**3-mercaptopyruvate sulfurtransferase (sseA), Clostridioides difficile**

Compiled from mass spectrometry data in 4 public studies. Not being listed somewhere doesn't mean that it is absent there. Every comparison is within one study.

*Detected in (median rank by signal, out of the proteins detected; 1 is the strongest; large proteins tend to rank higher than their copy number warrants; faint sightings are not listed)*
- cultured cells  no. 420 of 1600 (3 studies, 370 to 870)
- cultured cells (Clostridioides difficile with Agathobacter rectalis)  no. 570 of 1700 (1 study)

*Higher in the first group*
- co-culture with Agathobacter rectalis vs mono-culture — Clostridioides difficile 630 grown anaerobically in mGAM medium — 1.8× (n=4)
- spores vs vegetative cells — spores of Clostridioides difficile 630 vs vegetative cells of Clostridioides difficile 630 grown in culture — 1.5× (n=3)